**PF3D7_0928000.1 Cytochrome c oxidase subunit 6B, putative, Plasmodium falciparum [Q8I2M9]**

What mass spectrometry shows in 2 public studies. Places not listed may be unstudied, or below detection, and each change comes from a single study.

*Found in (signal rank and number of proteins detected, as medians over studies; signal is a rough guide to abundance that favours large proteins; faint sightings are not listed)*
cultured cells	rank 1400 of 4100 (1 study)
gametocytes	rank 2500 of 4300 (1 study)

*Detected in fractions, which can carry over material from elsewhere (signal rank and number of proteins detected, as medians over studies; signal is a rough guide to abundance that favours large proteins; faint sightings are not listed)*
gametocytes, 35-45% sucrose fraction	rank 280 of 1700 (1 study)
gametocytes, 45-60% sucrose fraction	rank 320 of 1700 (1 study)

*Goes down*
GD1 knockout vs wild type, day 5, in Plasmodium falciparum gametocytes in cultured human red blood cells: 1.7× (n=5)